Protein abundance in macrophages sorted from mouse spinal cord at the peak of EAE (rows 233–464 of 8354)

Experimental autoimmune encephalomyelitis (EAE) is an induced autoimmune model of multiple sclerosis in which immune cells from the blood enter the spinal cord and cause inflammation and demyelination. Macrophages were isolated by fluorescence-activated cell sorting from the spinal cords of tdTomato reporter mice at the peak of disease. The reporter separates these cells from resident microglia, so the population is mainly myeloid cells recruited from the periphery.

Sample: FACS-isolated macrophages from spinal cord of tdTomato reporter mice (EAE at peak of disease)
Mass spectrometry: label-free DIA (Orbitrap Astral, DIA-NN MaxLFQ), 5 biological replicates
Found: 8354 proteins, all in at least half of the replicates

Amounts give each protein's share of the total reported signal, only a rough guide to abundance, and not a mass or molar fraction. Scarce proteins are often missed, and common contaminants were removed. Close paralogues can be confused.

rank	symbol	protein	share (%)
233	Snrpd3	Small nuclear ribonucleoprotein Sm D3	0.069
234	Rab32	Ras-related protein Rab-32	0.069
235	Hnrnpk	Heterogeneous nuclear ribonucleoprotein K	0.069
236	Pa2g4	Proliferation-associated protein 2G4	0.068
237	Rpl34	Large ribosomal subunit protein eL34	0.068
238	Rpl5	Large ribosomal subunit protein uL18	0.067
239	Fermt3	Fermitin family homolog 3	0.067
240	Rps14	Small ribosomal subunit protein uS11	0.066
241	Psma6	Proteasome subunit alpha type-6	0.066
242	Rps7	Small ribosomal subunit protein eS7	0.066
243	Kctd12	BTB/POZ domain-containing protein KCTD12	0.066
244	Rpsa	Small ribosomal subunit protein uS2	0.066
245	Rps20	Small ribosomal subunit protein uS10	0.065
246	Aldh2	Aldehyde dehydrogenase, mitochondrial	0.065
247	Rtn3	Reticulon-3	0.065
248	Tagln2	Transgelin-2	0.064
249	Tmed10	Transmembrane emp24 domain-containing protein 10	0.064
250	Glud1	Glutamate dehydrogenase 1, mitochondrial	0.064
251	Gnao1	Guanine nucleotide-binding protein G(o) subunit alpha	0.063
252	Mapk14	Mitogen-activated protein kinase 14	0.063
253	Sub1	Activated RNA polymerase II transcriptional coactivator p15	0.063
254	Itgam	Integrin alpha-M	0.063
255	Cybb	NADPH oxidase 2	0.063
256	Rps26	Small ribosomal subunit protein eS26	0.062
257	Eef1d	Elongation factor 1-delta	0.061
258	Atp6v1a	V-type proton ATPase catalytic subunit A	0.061
259	Cyba	Cytochrome b-245 light chain	0.06
260	Pdia6	Protein disulfide-isomerase A6	0.059
261	Rbbp4	Histone-binding protein RBBP4	0.059
262	Hnrnpa1	Heterogeneous nuclear ribonucleoprotein A1	0.058
263	Syncrip	Heterogeneous nuclear ribonucleoprotein Q	0.058
264	Ddost	Dolichyl-diphosphooligosaccharide--protein glycosyltransferase 48 kDa subunit	0.058
265	Rpl13	Large ribosomal subunit protein eL13	0.058
266	Srsf1	Serine/arginine-rich splicing factor 1	0.058
267	Rab8b	Ras-related protein Rab-8B	0.057
268	Rpl23	Large ribosomal subunit protein uL14	0.057
269	Prkcd	Protein kinase C delta type	0.057
270	Nampt	Nicotinamide phosphoribosyltransferase	0.056
271	Rpn1	Dolichyl-diphosphooligosaccharide--protein glycosyltransferase subunit 1	0.056
272	Hnrnpd	Heterogeneous nuclear ribonucleoprotein D0	0.056
273	Vdac3	Non-selective voltage-gated ion channel VDAC3	0.056
274	Uba1	Ubiquitin-like modifier-activating enzyme 1	0.055
275	Snrpd1	Small nuclear ribonucleoprotein Sm D1	0.055
276	Actn4	Alpha-actinin-4	0.055
277	Rhog	Rho-related GTP-binding protein RhoG	0.055
278	Rab20	Ras-related protein Rab-20	0.055
279	Rhoa	Transforming protein RhoA	0.055
280	Rplp2	Large ribosomal subunit protein P2	0.055
281	Uqcrc2	Cytochrome b-c1 complex subunit 2, mitochondrial	0.055
282	Lsp1	Lymphocyte-specific protein 1	0.054
283	Srsf3	Serine/arginine-rich splicing factor 3	0.054
284	Esyt1	Extended synaptotagmin-1	0.053
285	Arpc3	Actin-related protein 2/3 complex subunit 3	0.053
286	Ahcy	Adenosylhomocysteinase	0.053
287	Psmb8	Proteasome subunit beta type-8	0.053
288	Ostf1	Osteoclast-stimulating factor 1	0.053
289	Rpl4	Large ribosomal subunit protein uL4	0.053
290	Rps5	Small ribosomal subunit protein uS7	0.053
291	Rpl35a	Large ribosomal subunit protein eL33	0.053
292	Hsd17b11	Estradiol 17-beta-dehydrogenase 11	0.053
293	Ptprc	Receptor-type tyrosine-protein phosphatase C	0.053
294	Myl12b	Myosin regulatory light chain 12B	0.052
295	Rpl18a	Large ribosomal subunit protein eL20	0.052
296	Psma7	Proteasome subunit alpha type-7	0.052
297	Tmpo	Lamina-associated polypeptide 2, isoforms alpha/zeta	0.052
298	Pcna	Proliferating cell nuclear antigen	0.052
299	Cd68	Macrosialin	0.052
300	Sumo3	Small ubiquitin-related modifier 3	0.052
301	Snrpb	Small nuclear ribonucleoprotein-associated protein B	0.052
302	Nono	Non-POU domain-containing octamer-binding protein	0.052
303	Rtn4	Reticulon-4	0.051
304	Srsf7	Serine/arginine-rich splicing factor 7	0.051
305	Rbbp7	Histone-binding protein RBBP7	0.051
306	Psma1	Proteasome subunit alpha type-1	0.051
307	Atp5pb	ATP synthase peripheral stalk subunit b, mitochondrial	0.051
308	Rpl30	Large ribosomal subunit protein eL30	0.051
309	Atp1a3	Sodium/potassium-transporting ATPase subunit alpha-3	0.05
310	Pdia4	Protein disulfide-isomerase A4	0.05
311	Atp1a2	Sodium/potassium-transporting ATPase subunit alpha-2	0.05
312	Txn	Thioredoxin	0.05
313	Gbp3	Guanylate-binding protein 3	0.05
314	Acod1	Cis-aconitate decarboxylase	0.05
315	Rpl23a	Large ribosomal subunit protein uL23	0.05
316	Ugt1a7	UDP-glucuronosyltransferase 1A7	0.049
317	Anxa3	Annexin A3	0.049
318	H1-0	Histone H1.0	0.049
319	Tpm4	Tropomyosin alpha-4 chain	0.049
320	Sgpl1	Sphingosine-1-phosphate lyase 1	0.049
321	Akr1b1	Aldo-keto reductase family 1 member B1	0.049
322	Rab8a	Ras-related protein Rab-8A	0.048
323	Psma5	Proteasome subunit alpha type-5	0.048
324	Rab1b	Ras-related protein Rab-1B	0.048
325	Cct8	T-complex protein 1 subunit theta	0.048
326	Ppp2r1a	Serine/threonine-protein phosphatase 2A 65 kDa regulatory subunit A alpha isoform	0.048
327	Hspa4	Heat shock 70 kDa protein 4	0.047
328	Rnpep	Aminopeptidase B	0.047
329	Cox4i1	Cytochrome c oxidase subunit 4 isoform 1, mitochondrial	0.047
330	Isg15	Ubiquitin-like protein ISG15	0.047
331	Rpl13a	Large ribosomal subunit protein uL13	0.047
332	Psma3	Proteasome subunit alpha type-3	0.046
333	M6pr	Cation-dependent mannose-6-phosphate receptor	0.046
334	Cd74	H-2 class II histocompatibility antigen gamma chain	0.046
335	Sar1b	Small COPII coat GTPase SAR1B	0.046
336	Rpl31	Large ribosomal subunit protein eL31	0.045
337	Lbr	Delta(14)-sterol reductase LBR	0.045
338	S100a6	Protein S100-A6	0.045
339	Slc16a3	Monocarboxylate transporter 4	0.045
340	Rps27	Small ribosomal subunit protein eS27	0.045
341	Niban1	Protein Niban 1	0.045
342	Parp14	Protein mono-ADP-ribosyltransferase PARP14	0.045
343	Stx4	Syntaxin-4	0.044
344	Pyhin1	Pyrin and HIN domain-containing protein 1	0.044
345	Aco2	Aconitate hydratase, mitochondrial	0.044
346	Hnrnph1	Heterogeneous nuclear ribonucleoprotein H	0.044
347	Hnrnpc	Heterogeneous nuclear ribonucleoproteins C1/C2	0.044
348	Arf4	ADP-ribosylation factor 4	0.044
349	Rpl12	Large ribosomal subunit protein uL11	0.044
350	Tardbp	TAR DNA-binding protein 43	0.044
351	Fscn1	Fascin	0.043
352	Gnb4	Guanine nucleotide-binding protein subunit beta-4	0.043
353	Tars1	Threonine--tRNA ligase 1, cytoplasmic	0.043
354	Hexa	Beta-hexosaminidase subunit alpha	0.043
355	Coro1c	Coronin-1C	0.043
356	Idh2	Isocitrate dehydrogenase [NADP], mitochondrial	0.043
357	Snrpe	Small nuclear ribonucleoprotein E	0.043
358	Lipe	Hormone-sensitive lipase	0.043
359	Atp5f1c	ATP synthase F(1) complex subunit gamma, mitochondrial	0.042
360	Eif5a	Eukaryotic translation initiation factor 5A-1	0.042
361	Capza1	F-actin-capping protein subunit alpha-1	0.042
362	Rpl9	Large ribosomal subunit protein uL6	0.042
363	Lamp2	Lysosome-associated membrane glycoprotein 2	0.042
364	Rpl17	Large ribosomal subunit protein uL22	0.042
365	Rab10	Ras-related protein Rab-10	0.042
366	Clic4	Chloride intracellular channel protein 4	0.042
367	Gatm	Glycine amidinotransferase, mitochondrial	0.041
368	Eif2s3y	Eukaryotic translation initiation factor 2 subunit 3, Y-linked	0.041
369	Snrpg	Small nuclear ribonucleoprotein G	0.041
370	Rpl19	Large ribosomal subunit protein eL19	0.041
371	Cct4	T-complex protein 1 subunit delta	0.041
372	Cct2	T-complex protein 1 subunit beta	0.041
373	Ctss	Cathepsin S	0.041
374	Tubb4b	Tubulin beta-4B chain	0.041
375	Lgmn	Legumain	0.04
376	Atp1a1	Sodium/potassium-transporting ATPase subunit alpha-1	0.04
377	Lta4h	Leukotriene A-4 hydrolase	0.04
378	S100a9	Protein S100-A9	0.04
379	Ctsa	Lysosomal protective protein	0.04
380	Anp32e	Acidic leucine-rich nuclear phosphoprotein 32 family member E	0.04
381	Gpx1	Glutathione peroxidase 1	0.04
382	Cse1l	Exportin-2	0.04
383	Hnrnpm	Heterogeneous nuclear ribonucleoprotein M	0.04
384	Xrn2	5'-3' exoribonuclease 2	0.04
385	Vps35	Vacuolar protein sorting-associated protein 35	0.039
386	Ncf1	Neutrophil cytosol factor 1	0.039
387	Cct3	T-complex protein 1 subunit gamma	0.039
388	Ncf2	Neutrophil cytosol factor 2	0.039
389	Ap1b1	AP-1 complex subunit beta-1	0.039
390	Twf2	Twinfilin-2	0.039
391	Hspd1	60 kDa heat shock protein, mitochondrial	0.039
392	Rpl38	Large ribosomal subunit protein eL38	0.039
393	Ptpn1	Tyrosine-protein phosphatase non-receptor type 1	0.039
394	Cct7	T-complex protein 1 subunit eta	0.039
395	Reep5	Receptor expression-enhancing protein 5	0.039
396	Arl8b	ADP-ribosylation factor-like protein 8B	0.038
397	Scamp2	Secretory carrier-associated membrane protein 2	0.038
398	Snrpd2	Small nuclear ribonucleoprotein Sm D2	0.038
399	Ganab	Neutral alpha-glucosidase AB	0.038
400	Uqcrc1	Cytochrome b-c1 complex subunit 1, mitochondrial	0.038
401	Vav1	Proto-oncogene vav	0.038
402	Prdx6	Peroxiredoxin-6	0.038
403	Cct6a	T-complex protein 1 subunit zeta	0.038
404	Psme1	Proteasome activator complex subunit 1	0.037
405	Cyb5r3	NADH-cytochrome b5 reductase 3	0.037
406	Atp5mf	ATP synthase F(0) complex subunit f, mitochondrial	0.037
407	Tcp1	T-complex protein 1 subunit alpha	0.037
408	Mdh2	Malate dehydrogenase, mitochondrial	0.037
409	Lrrc59	Leucine-rich repeat-containing protein 59	0.037
410	Stx11	Syntaxin-11	0.037
411	Kpnb1	Importin subunit beta-1	0.037
412	Iqgap2	Ras GTPase-activating-like protein IQGAP2	0.037
413	Vwa5a	von Willebrand factor A domain-containing protein 5A	0.037
414	Psma4	Proteasome subunit alpha type-4	0.037
415	Plek	Pleckstrin	0.036
416	Elavl1	ELAV-like protein 1	0.036
417	Atic	Bifunctional purine biosynthesis protein ATIC	0.036
418	Smc4	Structural maintenance of chromosomes protein 4	0.036
419	Hnrnpab	Heterogeneous nuclear ribonucleoprotein A/B	0.036
420	Gsto1	Glutathione S-transferase omega-1	0.036
421	Rpn2	Dolichyl-diphosphooligosaccharide--protein glycosyltransferase subunit 2	0.036
422	Pfkl	ATP-dependent 6-phosphofructokinase, liver type	0.036
423	Erp29	Endoplasmic reticulum resident protein 29	0.036
424	Cct5	T-complex protein 1 subunit epsilon	0.036
425	Picalm	Phosphatidylinositol-binding clathrin assembly protein	0.036
426	Nap1l1	Nucleosome assembly protein 1-like 1	0.036
427	Lyn	Tyrosine-protein kinase Lyn	0.036
428	Rps10	Small ribosomal subunit protein eS10	0.036
429	Atp6v0d1	V-type proton ATPase subunit d 1	0.035
430	Rap1b	Ras-related protein Rap-1b	0.035
431	Pacsin2	Protein kinase C and casein kinase substrate in neurons protein 2	0.035
432	Rrbp1	Ribosome-binding protein 1	0.035
433	Phb2	Prohibitin-2	0.035
434	Fcgr1	High affinity immunoglobulin gamma Fc receptor I	0.035
435	Hk2	Hexokinase-2	0.035
436	Hk3	Hexokinase-3	0.035
437	Rps13	Small ribosomal subunit protein uS15	0.035
438	Tap1	Antigen peptide transporter 1	0.035
439	Ssr4	Translocon-associated protein subunit delta	0.035
440	Rpl28	Large ribosomal subunit protein eL28	0.035
441	H2-Eb1	H-2 class II histocompatibility antigen, E-B beta chain	0.035
442	Serpinb1a	Leukocyte elastase inhibitor A	0.034
443	Hnrnpul2	Heterogeneous nuclear ribonucleoprotein U-like protein 2	0.034
444	Psmb1	Proteasome subunit beta type-1	0.034
445	Got2	Aspartate aminotransferase, mitochondrial	0.034
446	Irgm1	Immunity-related GTPase family M protein 1	0.034
447	Rps24	Small ribosomal subunit protein eS24	0.034
448	Tmed9	Transmembrane emp24 domain-containing protein 9	0.034
449	Ddx3y	ATP-dependent RNA helicase DDX3Y	0.034
450	Hyou1	Hypoxia up-regulated protein 1	0.034
451	Prkcsh	Glucosidase 2 subunit beta	0.034
452	Fh	Fumarate hydratase, mitochondrial	0.033
453	Psmd2	26S proteasome non-ATPase regulatory subunit 2	0.033
454	Hprt1	Hypoxanthine-guanine phosphoribosyltransferase	0.033
455	Hnrnpl	Heterogeneous nuclear ribonucleoprotein L	0.033
456	Septin7	Septin-7	0.033
457	Snx2	Sorting nexin-2	0.033
458	Eif2s1	Eukaryotic translation initiation factor 2 subunit 1	0.033
459	Tra2b	Transformer-2 protein homolog beta	0.033
460	Arf1	ADP-ribosylation factor 1	0.033
461	Hspa9	Stress-70 protein, mitochondrial	0.033
462	Cox6c	Cytochrome c oxidase subunit 6C	0.033
463	Lpcat2	Lysophosphatidylcholine acyltransferase 2	0.033
464	Fcer1g	High affinity immunoglobulin epsilon receptor subunit gamma	0.033